Title: oppD (Oligopeptide transport ATP-binding protein OppD), Escherichia coli [P76027]

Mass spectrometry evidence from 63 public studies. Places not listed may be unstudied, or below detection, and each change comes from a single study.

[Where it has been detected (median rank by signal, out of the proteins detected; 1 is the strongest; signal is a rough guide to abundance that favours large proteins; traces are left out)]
  cultured cells (Escherichia coli with Escherichia phage hildybeyeler) — no. 480 of 2400 (1 study)
  cultured cells (Escherichia coli with Piromyces finnis) — no. 440 of 1600 (1 study)
  biofilm — no. 580 of 2100 (2 studies, 270 to 890)
  cultured cells — no. 630 of 1800 (49 studies, middle half 520 to 880)
  cultured cells (Escherichia coli with Escherichia virus T7) — no. 830 of 2700 (1 study)
  cultured cells (Escherichia coli with Eggerthella lenta) — no. 660 of 1300 (1 study)

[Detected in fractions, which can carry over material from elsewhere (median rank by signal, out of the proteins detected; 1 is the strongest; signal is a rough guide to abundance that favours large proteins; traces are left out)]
  cultured cells, membrane vesicles, gradient fraction 4 — no. 92 of 2000 (1 study)
  cultured cells, membrane vesicles, gradient fraction 5 — no. 100 of 2000 (1 study)
  cultured cells, membrane vesicles, gradient fraction 6 — no. 120 of 2000 (1 study)
  cultured cells, membranes — no. 130 of 2000 (1 study)
  cultured cells, membrane vesicles, gradient fraction 3 — no. 120 of 1600 (1 study)
  cultured cells, membrane vesicles, gradient fraction 11 — no. 130 of 1900 (1 study)
  cultured cells, membrane vesicles, gradient fraction 8 — no. 140 of 2000 (1 study)
  cultured cells, membrane vesicles, gradient fraction 7 — no. 150 of 2000 (1 study)
  cultured cells, outer membrane vesicles — no. 62 of 210 (1 study)
  cultured cells, membrane vesicles — no. 180 of 1500 (1 study)
  cultured cells, Tris/Triton X-100-soluble fraction — no. 140 of 820 (1 study)
  cultured cells, protein aggregates — no. 270 of 2400 (1 study)
  cultured cells, soluble high molecular weight fraction — no. 300 of 1800 (1 study)
  cultured cells, insoluble fraction — no. 470 of 2200 (1 study)

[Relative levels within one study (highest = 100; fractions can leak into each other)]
  fractions of cultured cells: membrane vesicles, gradient fraction 4 100, membrane vesicles, gradient fraction 5 84, membrane vesicles, gradient fraction 3 79, membrane vesicles, gradient fraction 6 68, down to membrane vesicles 44
  fractions of cultured cells: Tris/Triton X-100-soluble fraction 100, Tris/SDS-soluble fraction 35, Tris-soluble fraction 6

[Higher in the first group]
  dnaKJ deletion vs wild type [Escherichia coli MG1655 cells grown in LB]: 2.2× (n=2)
  dnaKJ and lon deletion vs wild type [Escherichia coli MG1655 cells grown in LB]: 2.1× (n=2)
  editing-deficient IleRS vs wild-type IleRS, both with clpB deletion and no added amino acid [Escherichia coli K-12 cells]: 1.5× (n=4)
  norvaline added vs no addition, editing-deficient IleRS with clpB deletion [Escherichia coli K-12 cells]: 3.3× (n=4)
  norvaline added vs no addition, editing-deficient IleRS [Escherichia coli K-12 cells]: 4.2× (n=4)
  relA spoT double mutant vs wild type [Escherichia coli MG1655 cultures grown to mid-log phase]: 2.2× (n=3)
  exponential phase vs lag phase [Escherichia coli K-12 DH5α cells grown in M9LB medium]: 1.3× (n=3)
  early stationary phase vs exponential phase [Escherichia coli K-12 DH5α cells grown in M9LB medium]: 1.4× (n=3)
  hfq deletion vs wild type [Escherichia coli K-12 MG1655 cells grown in Gutnick minimal medium and nitrogen-starved for 24 h]: 4.5× (n=3)
  evolved K4Me1 vs K4e parental strain, during mevalonate production [engineered formatotrophic Escherichia coli K4 strains carrying the mevalonate pathway plasmid]: 2.6× (n=4)
  evolved K4Me2 vs K4e parental strain, during mevalonate production [engineered formatotrophic Escherichia coli K4 strains carrying the mevalonate pathway plasmid]: 2.9× (n=4)
  evolved K4Me1 vs K4e parental strain [engineered formatotrophic Escherichia coli K4 strains]: quantified only in K4Me1 (n=3)
  evolved K4Me2 vs K4e parental strain [engineered formatotrophic Escherichia coli K4 strains]: quantified only in K4Me2 (n=3)
  glucose plus casamino acids vs glucose only, wild type [Escherichia coli BW25113 cells grown in M9 minimal medium]: 4.8× (n=3)
  glucose plus casamino acids vs glucose only, argR deletion [Escherichia coli BW25113 cells grown in M9 minimal medium]: 6× (n=3)
  glucose plus casamino acids vs glucose only, strain LY177 [Escherichia coli cells grown in M9 minimal medium]: quantified only in LY177 CAA (n=3)

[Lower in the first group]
  periplasmic hGH production (DsbA signal peptide) vs empty vector [Escherichia coli W3110 Δrha cells carrying a rhamnose-inducible expression vector, grown in LB]: 1.9× (n=3)
  human serum vs RPMI medium, 2 h [Escherichia coli clinical strain B36 cells]: 1.5× (n=6)
  human serum vs RPMI medium, 2 h [Escherichia coli clinical strain MS14384 cells]: 1.5× (n=6)
  fur deletion vs wild type, anaerobic growth [uropathogenic Escherichia coli CFT073 cells grown in MOPS glucose minimal medium]: 3.4× (n=3)
  fur ryhB double deletion vs wild type, aerobic growth [uropathogenic Escherichia coli CFT073 cells grown in MOPS glucose minimal medium]: 1.6× (n=3)
  aerobic vs anaerobic growth, wild type [uropathogenic Escherichia coli CFT073 cells grown in MOPS glucose minimal medium]: 1.9× (n=3)
  fur deletion vs wild type, anaerobic growth [Escherichia coli K-12 MG1655 cells grown in MOPS glucose minimal medium]: 2× (n=3); this study has 2 more such comparisons
  lon E240K suppressor vs rnpA49 parent, both at 40 C [Escherichia coli K-12 MG1655 cultures]: 1.4× (n=2)
  2,2'-dipyridyl (iron chelation) vs no chelator, in tusA deletion [Escherichia coli BW25113 cells grown anaerobically in LB with nitrate]: 1.8× (n=3)
  tolC ybjP double deletion vs wild type, exponential phase [Escherichia coli BW25113 cells grown in Mueller Hinton broth, exponential phase]: 1.5× (n=3)

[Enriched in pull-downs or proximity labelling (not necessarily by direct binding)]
  XP probe pull-down vs DMSO without probe [avidin pull-downs from Escherichia coli K12 cells]: 2.5× (n=4)
  DruE-3xFLAG pull-down vs untagged DruE control, both uninfected [anti-FLAG pull-downs from Escherichia coli ATCC 8739 ΔdruEH complemented with plasmid-encoded DruE]: 2.4× (n=3)

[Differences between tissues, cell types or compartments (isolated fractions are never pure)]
  Tris/Triton X-100-soluble fraction vs Tris-soluble fraction [Escherichia coli K-12 MG1655 cells grown in LB to early stationary phase]: 24× higher (n=3)
  Tris/SDS-soluble fraction vs Tris-soluble fraction [Escherichia coli K-12 MG1655 cells grown in LB to early stationary phase]: 5.4× higher (n=3)